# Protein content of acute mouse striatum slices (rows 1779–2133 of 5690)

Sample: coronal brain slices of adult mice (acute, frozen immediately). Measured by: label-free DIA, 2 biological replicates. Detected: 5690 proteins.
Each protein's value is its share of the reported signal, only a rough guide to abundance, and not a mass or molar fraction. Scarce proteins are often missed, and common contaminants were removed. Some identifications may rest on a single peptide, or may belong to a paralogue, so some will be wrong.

| gene name | name | amount (ppm) |
| --- | --- | --- |
| Dock4 | Dedicator of cytokinesis protein 4 | 76 |
| Wdr48 | WD repeat-containing protein 48 | 76 |
| Prmt1 | Protein arginine N-methyltransferase 1 | 76 |
| Klc1 | Kinesin light chain 1 | 76 |
| Armc10 | Armadillo repeat-containing protein 10 | 75 |
| Dnajb6 | DnaJ homolog subfamily B member 6 | 75 |
| Rgs20 | Regulator of G-protein signaling 20 | 75 |
| Sord | Sorbitol dehydrogenase | 75 |
| Psmd12 | 26S proteasome non-ATPase regulatory subunit 12 | 75 |
| Cdv3 | Protein CDV3 | 75 |
| Serpinb1a | Leukocyte elastase inhibitor A | 75 |
| Capza1 | F-actin-capping protein subunit alpha-1 | 75 |
| Hycc2 | Hyccin 2 | 75 |
| Ist1 | IST1 homolog | 75 |
| Psmd7 | 26S proteasome non-ATPase regulatory subunit 7 | 75 |
| Cul5 | Cullin-5 | 75 |
| Tmx3 | Protein disulfide-isomerase TMX3 | 75 |
| Alyref | THO complex subunit 4 | 75 |
| Snrpd3 | Small nuclear ribonucleoprotein Sm D3 | 74 |
| Padi2 | Protein-arginine deiminase type-2 | 74 |
| Slc1a4 | Neutral amino acid transporter A | 74 |
| Slc24a4 | Sodium/potassium/calcium exchanger 4 | 74 |
| Ache | Acetylcholinesterase | 74 |
| Sh2d5 | SH2 domain-containing protein 5 | 74 |
| Nrxn3 | Neurexin-3-beta | 74 |
| Gmpr | GMP reductase 1 | 74 |
| Nit1 | Deaminated glutathione amidase | 74 |
| Hapln2 | Hyaluronan and proteoglycan link protein 2 | 74 |
| Stxbp5l | Syntaxin-binding protein 5-like | 74 |
| Tra2b | Transformer-2 protein homolog beta | 74 |
| Ndufa11 | NADH dehydrogenase [ubiquinone] 1 alpha subcomplex subunit 11 | 74 |
| Cnksr2 | Connector enhancer of kinase suppressor of ras 2 | 74 |
| Araf | Serine/threonine-protein kinase A-Raf | 73 |
| Lamtor4 | Ragulator complex protein LAMTOR4 | 73 |
| Scn1b | Sodium channel regulatory subunit beta-1 | 73 |
| Plcl1 | Inactive phospholipase C-like protein 1 | 73 |
| Bag5 | BAG family molecular chaperone regulator 5 | 73 |
| Pitpnc1 | Cytoplasmic phosphatidylinositol transfer protein 1 | 73 |
| Tmem121b | Transmembrane protein 121B | 73 |
| Ptbp2 | Polypyrimidine tract-binding protein 2 | 73 |
| Cystm1 | Cysteine-rich and transmembrane domain-containing protein 1 | 73 |
| Srp54 | Signal recognition particle subunit SRP54 | 73 |
| Slc12a2 | Solute carrier family 12 member 2 | 72 |
| Rps15 | Small ribosomal subunit protein uS19 | 72 |
| Tpm4 | Tropomyosin alpha-4 chain | 72 |
| Adrm1 | Proteasomal ubiquitin receptor ADRM1 | 72 |
| Fsd1 | Fibronectin type III and SPRY domain-containing protein 1 | 72 |
| Pfdn6 | Prefoldin subunit 6 | 72 |
| Exoc8 | Exocyst complex component 8 | 72 |
| Ahcyl2 | Putative adenosylhomocysteinase 3 | 72 |
| Trim9 | E3 ubiquitin-protein ligase TRIM9 | 72 |
| Apba1 | Amyloid-beta A4 precursor protein-binding family A member 1 | 72 |
| Slc25a23 | Mitochondrial adenyl nucleotide antiporter SLC25A23 | 72 |
| Sec61b | Protein transport protein Sec61 subunit beta | 72 |
| Jpt1 | Jupiter microtubule associated homolog 1 | 72 |
| Timm8b | Mitochondrial import inner membrane translocase subunit Tim8 B | 72 |
| Rplp1 | Large ribosomal subunit protein P1 | 72 |
| Cept1 | Choline/ethanolaminephosphotransferase 1 | 72 |
| Snph | Syntaphilin | 71 |
| Slc7a5 | Large neutral amino acids transporter small subunit 1 | 71 |
| Isoc2a | Isochorismatase domain-containing protein 2A | 71 |
| Syt12 | Synaptotagmin-12 | 71 |
| Calcoco1 | Calcium-binding and coiled-coil domain-containing protein 1 | 71 |
| Ptcd3 | Small ribosomal subunit protein mS39 | 71 |
| Mtfr1l | Mitochondrial fission regulator 1-like | 71 |
| Carmil2 | Capping protein, Arp2/3 and myosin-I linker protein 2 | 71 |
| Pak3 | Serine/threonine-protein kinase PAK 3 | 71 |
| Farp1 | FERM, ARHGEF and pleckstrin domain-containing protein 1 | 71 |
| Plppr3 | Phospholipid phosphatase-related protein type 3 | 71 |
| Grn | Progranulin | 71 |
| Fdps | Farnesyl pyrophosphate synthase | 71 |
| Dbt | Lipoamide acyltransferase component of branched-chain alpha-keto acid dehydrogenase complex, mitochondrial | 71 |
| Ssbp1 | Single-stranded DNA-binding protein, mitochondrial | 71 |
| Atl2 | Atlastin-2 | 71 |
| Sdr39u1 | Epimerase family protein SDR39U1 | 71 |
| Cab39 | Calcium-binding protein 39 | 71 |
| Ckap5 | Cytoskeleton-associated protein 5 | 71 |
| Srgap3 | SLIT-ROBO Rho GTPase-activating protein 3 | 71 |
| Eif2b5 | Translation initiation factor eIF2B subunit epsilon | 70 |
| Mars1 | Methionine--tRNA ligase, cytoplasmic | 70 |
| mt-Co3 | Cytochrome c oxidase subunit 3 | 70 |
| Prmt8 | Protein arginine N-methyltransferase 8 | 70 |
| Emd | Emerin | 70 |
| Asap1 | Arf-GAP with SH3 domain, ANK repeat and PH domain-containing protein 1 | 70 |
| Pptc7 | Protein phosphatase PTC7 homolog | 70 |
| Gabbr2 | Gamma-aminobutyric acid type B receptor subunit 2 | 70 |
| Aimp1 | Aminoacyl tRNA synthase complex-interacting multifunctional protein 1 | 70 |
| Myh14 | Myosin-14 | 70 |
| Prmt5 | Protein arginine N-methyltransferase 5 | 70 |
| Ppm1e | Protein phosphatase 1E | 70 |
| Gorasp2 | Golgi reassembly-stacking protein 2 | 70 |
| Osbp | Oxysterol-binding protein 1 | 70 |
| Selenbp1 | Methanethiol oxidase | 70 |
| Stx6 | Syntaxin-6 | 70 |
| Rapgef2 | Rap guanine nucleotide exchange factor 2 | 69 |
| Exoc4 | Exocyst complex component 4 | 69 |
| Gfra2 | GDNF family receptor alpha-2 | 69 |
| Entpd2 | Ectonucleoside triphosphate diphosphohydrolase 2 | 69 |
| Cmpk2 | UMP-CMP kinase 2, mitochondrial | 69 |
| Rab3gap2 | Rab3 GTPase-activating protein non-catalytic subunit | 69 |
| Thnsl1 | Threonine synthase-like 1 | 69 |
| Tceal3 | Transcription elongation factor A protein-like 3 | 69 |
| Cacna1a | Voltage-dependent P/Q-type calcium channel subunit alpha-1A | 69 |
| Pdcd10 | Programmed cell death protein 10 | 69 |
| Clptm1 | Putative lipid scramblase CLPTM1 | 69 |
| Mras | Ras-related protein M-Ras | 69 |
| Eci2 | Enoyl-CoA delta isomerase 2 | 69 |
| Atxn10 | Ataxin-10 | 69 |
| Isca2 | Iron-sulfur cluster assembly 2 homolog, mitochondrial | 69 |
| Fah | Fumarylacetoacetase | 69 |
| Dhrs4 | Dehydrogenase/reductase SDR family member 4 | 69 |
| Comt | Catechol O-methyltransferase | 69 |
| Traf3 | TNF receptor-associated factor 3 | 69 |
| Ruvbl1 | RuvB-like 1 | 69 |
| Syt2 | Synaptotagmin-2 | 69 |
| Rars1 | Arginine--tRNA ligase, cytoplasmic | 69 |
| Coro7 | Coronin-7 | 69 |
| Ube2d1 | Ubiquitin-conjugating enzyme E2 D1 | 68 |
| Usp7 | Ubiquitin carboxyl-terminal hydrolase 7 | 68 |
| Llgl1 | Lethal(2) giant larvae protein homolog 1 | 68 |
| Gstz1 | Maleylacetoacetate isomerase | 68 |
| Acad8 | Isobutyryl-CoA dehydrogenase, mitochondrial | 68 |
| Ppt1 | Palmitoyl-protein thioesterase 1 | 68 |
| Cacng3 | Voltage-dependent calcium channel gamma-3 subunit | 68 |
| Hcn2 | Potassium/sodium hyperpolarization-activated cyclic nucleotide-gated channel 2 | 68 |
| Puf60 | Poly(U)-binding-splicing factor PUF60 | 68 |
| Rps23 | Small ribosomal subunit protein uS12 | 68 |
| Nae1 | NEDD8-activating enzyme E1 regulatory subunit | 68 |
| Wdr77 | Methylosome protein WDR77 | 68 |
| Tecpr1 | Tectonin beta-propeller repeat-containing protein 1 | 68 |
| Chmp6 | Charged multivesicular body protein 6 | 68 |
| Farsb | Phenylalanine--tRNA ligase beta subunit | 68 |
| Macrod2 | ADP-ribose glycohydrolase MACROD2 | 68 |
| Mtnd4 | NADH-ubiquinone oxidoreductase chain 4 | 68 |
| Sec13 | Protein SEC13 homolog | 67 |
| Phf20l1 | PHD finger protein 20-like protein 1 | 67 |
| Kif1b | Kinesin-like protein KIF1B | 67 |
| Necab1 | N-terminal EF-hand calcium-binding protein 1 | 67 |
| Mapk9 | Mitogen-activated protein kinase 9 | 67 |
| Kcnma1 | Calcium-activated potassium channel subunit alpha-1 | 67 |
| Ccny | Cyclin-Y | 67 |
| Ptk2 | Focal adhesion kinase 1 | 67 |
| Ggct | Gamma-glutamylcyclotransferase | 67 |
| Pepd | Xaa-Pro dipeptidase | 67 |
| Exog | Nuclease EXOG, mitochondrial | 67 |
| Cpne4 | Copine-4 | 67 |
| Snx6 | Sorting nexin-6 | 67 |
| Bag6 | Large proline-rich protein BAG6 | 67 |
| Eif3f | Eukaryotic translation initiation factor 3 subunit F | 67 |
| Wdr54 | WD repeat-containing protein 54 | 67 |
| C1qc | Complement C1q subcomponent subunit C | 67 |
| Kcnj10 | ATP-sensitive inward rectifier potassium channel 10 | 67 |
| Hmga1 | High mobility group protein HMG-I/HMG-Y | 67 |
| Crat | Carnitine O-acetyltransferase | 67 |
| Sms | Spermine synthase | 67 |
| Npr1 | Atrial natriuretic peptide receptor 1 | 67 |
| Dctn4 | Dynactin subunit 4 | 67 |
| Septin4 | Septin-4 | 66 |
| Dgkg | Diacylglycerol kinase gamma | 66 |
| Tmem126a | Transmembrane protein 126A | 66 |
| Ctnnd1 | Catenin delta-1 | 66 |
| Chchd2 | Coiled-coil-helix-coiled-coil-helix domain-containing protein 2 | 66 |
| Vps4a | Vacuolar protein sorting-associated protein 4A | 66 |
| Strip1 | Striatin-interacting protein 1 | 66 |
| Adprh | ADP-ribosylhydrolase ARH1 | 66 |
| Tcea1 | Transcription elongation factor A protein 1 | 66 |
| Acsl3 | Fatty acid CoA ligase Acsl3 | 66 |
| Nos1 | Nitric oxide synthase 1 | 66 |
| Lrpap1 | Alpha-2-macroglobulin receptor-associated protein | 66 |
| Gmppb | Mannose-1-phosphate guanylyltransferase catalytic subunit beta | 66 |
| Marcksl1 | MARCKS-related protein | 66 |
| Mlec | Malectin | 66 |
| Fubp1 | Far upstream element-binding protein 1 | 65 |
| Stam | Signal transducing adapter molecule 1 | 65 |
| Kcnd2 | A-type voltage-gated potassium channel KCND2 | 65 |
| Tiam2 | Rho guanine nucleotide exchange factor TIAM2 | 65 |
| Crk | Adapter molecule crk | 65 |
| Gcdh | Glutaryl-CoA dehydrogenase, mitochondrial | 65 |
| Mdp1 | Magnesium-dependent phosphatase 1 | 65 |
| Cbx3 | Chromobox protein homolog 3 | 65 |
| Fam177a1 | Protein FAM177A1 | 65 |
| Crocc | Rootletin | 65 |
| Klc4 | Kinesin light chain 4 | 65 |
| Uqcc2 | Ubiquinol-cytochrome c reductase complex assembly factor 2 | 65 |
| Diaph2 | Protein diaphanous homolog 2 | 65 |
| Itsn1 | Intersectin-1 | 65 |
| Mecr | Enoyl-[acyl-carrier-protein] reductase, mitochondrial | 65 |
| Stk24 | Serine/threonine-protein kinase 24 | 65 |
| Dlgap2 | Disks large-associated protein 2 | 65 |
| Mpc1 | Mitochondrial pyruvate carrier 1 | 65 |
| Tsfm | Elongation factor Ts, mitochondrial | 65 |
| Sgsm1 | Small G protein signaling modulator 1 | 64 |
| Nol3 | Nucleolar protein 3 | 64 |
| Mon2 | Protein MON2 homolog | 64 |
| Stub1 | E3 ubiquitin-protein ligase CHIP | 64 |
| Arf4 | ADP-ribosylation factor 4 | 64 |
| Plcl2 | Inactive phospholipase C-like protein 2 | 64 |
| RtcA | RNA 3'-terminal phosphate cyclase | 64 |
| Ndufb3 | NADH dehydrogenase [ubiquinone] 1 beta subcomplex subunit 3 | 64 |
| Shisa7 | Protein shisa-7 | 64 |
| Mpp1 | 55 kDa erythrocyte membrane protein | 64 |
| Sap18 | Histone deacetylase complex subunit SAP18 | 64 |
| Dsp | Desmoplakin | 64 |
| Rheb | GTP-binding protein Rheb | 64 |
| Eif3e | Eukaryotic translation initiation factor 3 subunit E | 64 |
| Slc2a13 | Proton myo-inositol cotransporter | 64 |
| Tars1 | Threonine--tRNA ligase 1, cytoplasmic | 64 |
| Acsl1 | Long-chain-fatty-acid--CoA ligase 1 | 64 |
| Vars1 | Valine--tRNA ligase | 64 |
| Adgrl3 | Adhesion G protein-coupled receptor L3 | 64 |
| Cacna1e | Voltage-dependent R-type calcium channel subunit alpha-1E | 64 |
| Hnrnph2 | Heterogeneous nuclear ribonucleoprotein H2 | 63 |
| Crkl | Crk-like protein | 63 |
| Abcb7 | Iron-sulfur clusters transporter ABCB7, mitochondrial | 63 |
| Abracl | Costars family protein ABRACL | 63 |
| Cisd2 | CDGSH iron-sulfur domain-containing protein 2 | 63 |
| Pitpnm2 | Membrane-associated phosphatidylinositol transfer protein 2 | 63 |
| Itm2b | Integral membrane protein 2B | 63 |
| Micu3 | Calcium uptake protein 3, mitochondrial | 63 |
| Cbr4 | 3-oxoacyl-[acyl-carrier-protein] reductase | 63 |
| Pycr2 | Pyrroline-5-carboxylate reductase 2 | 63 |
| Arhgap44 | Rho GTPase-activating protein 44 | 63 |
| Nampt | Nicotinamide phosphoribosyltransferase | 63 |
| Nudcd3 | NudC domain-containing protein 3 | 63 |
| Cygb | Cytoglobin | 63 |
| Prep | Prolyl endopeptidase | 63 |
| Ube3a | Ubiquitin-protein ligase E3A | 62 |
| Micos10 | MICOS complex subunit Mic10 | 62 |
| Ppp2r5b | Serine/threonine-protein phosphatase 2A 56 kDa regulatory subunit beta isoform | 62 |
| Pafah1b3 | Platelet-activating factor acetylhydrolase IB subunit alpha1 | 62 |
| Uba2 | SUMO-activating enzyme subunit 2 | 62 |
| Snta1 | Alpha-1-syntrophin | 62 |
| Avl9 | Late secretory pathway protein AVL9 homolog | 62 |
| Ckm | Creatine kinase M-type | 62 |
| Akap7 | A-kinase anchor protein 7 isoform alpha | 62 |
| Nadk2 | NAD kinase 2, mitochondrial | 62 |
| Ap3s2 | AP-3 complex subunit sigma-2 | 62 |
| Eif3g | Eukaryotic translation initiation factor 3 subunit G | 62 |
| Chat | Choline O-acetyltransferase | 62 |
| Xpo1 | Exportin-1 | 62 |
| Chchd4 | Mitochondrial intermembrane space import and assembly protein 40 | 62 |
| Ctps1 | CTP synthase 1 | 62 |
| Braf | Serine/threonine-protein kinase B-raf | 62 |
| Eif4e | Eukaryotic translation initiation factor 4E | 62 |
| Safb | Scaffold attachment factor B1 | 62 |
| Acadvl | Very long-chain specific acyl-CoA dehydrogenase, mitochondrial | 62 |
| Trappc5 | Trafficking protein particle complex subunit 5 | 62 |
| Acbd6 | Acyl-CoA-binding domain-containing protein 6 | 62 |
| Dhx15 | ATP-dependent RNA helicase DHX15 | 61 |
| Aip | AH receptor-interacting protein | 61 |
| Mark2 | Serine/threonine-protein kinase MARK2 | 61 |
| Ptpra | Receptor-type tyrosine-protein phosphatase alpha | 61 |
| Sar1b | Small COPII coat GTPase SAR1B | 61 |
| Aplp1 | Amyloid beta precursor like protein 1 | 61 |
| Scrn3 | Secernin-3 | 61 |
| Actr10 | Actin-related protein 10 | 61 |
| Gnai3 | Guanine nucleotide-binding protein G(i) subunit alpha-3 | 61 |
| Shroom2 | Protein Shroom2 | 61 |
| Dpy30 | Protein dpy-30 homolog | 61 |
| Ubfd1 | Ubiquitin domain-containing protein UBFD1 | 61 |
| Cd99l2 | CD99 antigen-like protein 2 | 61 |
| Slc25a25 | Mitochondrial adenyl nucleotide antiporter SLC25A25 | 61 |
| Rps29 | Small ribosomal subunit protein uS14 | 61 |
| Slk | STE20-like serine/threonine-protein kinase | 61 |
| Cnih2 | Protein cornichon homolog 2 | 61 |
| Crip1 | Cysteine-rich protein 1 | 61 |
| Tnik | Traf2 and NCK-interacting protein kinase | 61 |
| Suclg2 | Succinate--CoA ligase [GDP-forming] subunit beta, mitochondrial | 61 |
| Dtna | Dystrobrevin alpha | 60 |
| Ociad2 | OCIA domain-containing protein 2 | 60 |
| Aldh18a1 | Delta-1-pyrroline-5-carboxylate synthase | 60 |
| Adgrl1 | Adhesion G protein-coupled receptor L1 | 60 |
| Uba3 | NEDD8-activating enzyme E1 catalytic subunit | 60 |
| Taco1 | Translational activator of cytochrome c oxidase 1 | 60 |
| Rab22a | Ras-related protein Rab-22A | 60 |
| Cpne1 | Copine-1 | 60 |
| Creld1 | Protein disulfide isomerase Creld1 | 60 |
| Btf3l4 | Transcription factor BTF3 homolog 4 | 60 |
| Ankrd13c | Ankyrin repeat domain-containing protein 13C | 60 |
| Pycr3 | Pyrroline-5-carboxylate reductase 3 | 60 |
| Srpk2 | SRSF protein kinase 2 | 60 |
| Tmx1 | Thioredoxin-related transmembrane protein 1 | 60 |
| Drg2 | Developmentally-regulated GTP-binding protein 2 | 60 |
| Aldh3a2 | Aldehyde dehydrogenase family 3 member A2 | 60 |
| Tmem127 | Transmembrane protein 127 | 60 |
| Sf1 | Splicing factor 1 | 60 |
| Cmtm5 | CKLF-like MARVEL transmembrane domain-containing protein 5 | 59 |
| Chmp5 | Charged multivesicular body protein 5 | 59 |
| Rab23 | Ras-related protein Rab-23 | 59 |
| Bola1 | BolA-like protein 1 | 59 |
| Aplp2 | Amyloid beta precursor like protein 2 | 59 |
| Gabrb2 | Gamma-aminobutyric acid receptor subunit beta-2 | 59 |
| Smarca5 | SWI/SNF-related matrix-associated actin-dependent regulator of chromatin subfamily A member 5 | 59 |
| Lamb2 | Laminin subunit beta-2 | 59 |
| Faf2 | FAS-associated factor 2 | 59 |
| Rtcb | RNA-splicing ligase RtcB homolog | 59 |
| Lamp5 | Lysosome-associated membrane glycoprotein 5 | 59 |
| Tesc | Calcineurin B homologous protein 3 | 59 |
| Slc39a10 | Zinc transporter ZIP10 | 59 |
| Rmdn3 | Regulator of microtubule dynamics protein 3 | 59 |
| Dnajb1 | DnaJ homolog subfamily B member 1 | 59 |
| Fnbp1 | Formin-binding protein 1 | 59 |
| Comtd1 | Catechol O-methyltransferase domain-containing protein 1 | 59 |
| Fgfr1op2 | FGFR1 oncogene partner 2 homolog | 59 |
| Itm2c | Integral membrane protein 2C | 59 |
| Them6 | Protein THEM6 | 59 |
| Scai | Protein SCAI | 59 |
| Kgd4 | Alpha-ketoglutarate dehydrogenase component 4 | 59 |
| Mpst | 3-mercaptopyruvate sulfurtransferase | 59 |
| Pithd1 | PITH domain-containing protein 1 | 58 |
| Rmdn1 | Regulator of microtubule dynamics protein 1 | 58 |
| Gak | Cyclin-G-associated kinase | 58 |
| Pnp | Purine nucleoside phosphorylase | 58 |
| Inpp5f | Phosphatidylinositide phosphatase SAC2 | 58 |
| Msn | Moesin | 58 |
| Sypl1 | Synaptophysin-like protein 1 | 58 |
| Afdn | Afadin | 58 |
| Ppif | Peptidyl-prolyl cis-trans isomerase F, mitochondrial | 58 |
| Rapgef4 | Rap guanine nucleotide exchange factor 4 | 58 |
| Alad | Delta-aminolevulinic acid dehydratase | 58 |
| Osbpl8 | Oxysterol-binding protein-related protein 8 | 58 |
| Znf207 | BUB3-interacting and GLEBS motif-containing protein ZNF207 | 58 |
| Slc6a9 | Sodium- and chloride-dependent glycine transporter 1 | 58 |
| Tmem109 | Voltage-gated monoatomic cation channel TMEM109 | 58 |
| Ssr1 | Translocon-associated protein subunit alpha | 58 |
| Ttc1 | Tetratricopeptide repeat protein 1 | 58 |
| Dynlt3 | Dynein light chain Tctex-type 3 | 58 |
| Rbp1 | Retinol-binding protein 1 | 58 |
| Rabif | Guanine nucleotide exchange factor MSS4 | 58 |
| Ergic1 | Endoplasmic reticulum-Golgi intermediate compartment protein 1 | 58 |
| Atpaf1 | ATP synthase mitochondrial F1 complex assembly factor 1 | 58 |
| Ptgr2 | Prostaglandin reductase 2 | 57 |
| Ubap2l | Ubiquitin-associated protein 2-like | 57 |
| Rpl29 | Large ribosomal subunit protein eL29 | 57 |
| Dip2b | Disco-interacting protein 2 homolog B | 57 |
| Rab3gap1 | Rab3 GTPase-activating protein catalytic subunit | 57 |
| Chmp2a | Charged multivesicular body protein 2a | 57 |
| Aarsd1 | Alanyl-tRNA editing protein Aarsd1 | 57 |
| Tomm34 | Mitochondrial import receptor subunit TOM34 | 57 |
| Rptor | Regulatory-associated protein of mTOR | 57 |
| Hsdl1 | Inactive hydroxysteroid dehydrogenase-like protein 1 | 57 |
| Gga1 | ADP-ribosylation factor-binding protein GGA1 | 57 |
| Mcam | Cell surface glycoprotein MUC18 | 57 |
| Rnf126 | E3 ubiquitin-protein ligase RNF126 | 57 |
| Acadsb | Short/branched chain specific acyl-CoA dehydrogenase, mitochondrial | 57 |
| Sbf1 | Myotubularin-related protein 5 | 56 |
| Abcb8 | Mitochondrial potassium channel ATP-binding subunit | 56 |
| Ccdc6 | Coiled-coil domain-containing protein 6 | 56 |
| Slc7a8 | Large neutral amino acids transporter small subunit 2 | 56 |
| Irgq | Immunity-related GTPase family Q protein | 56 |
| Cspg4 | Chondroitin sulfate proteoglycan 4 | 56 |
| Stard10 | START domain-containing protein 10 | 56 |
| Arl8b | ADP-ribosylation factor-like protein 8B | 56 |
| Arhgap32 | Rho GTPase-activating protein 32 | 56 |
| Arhgef9 | Rho guanine nucleotide exchange factor 9 | 56 |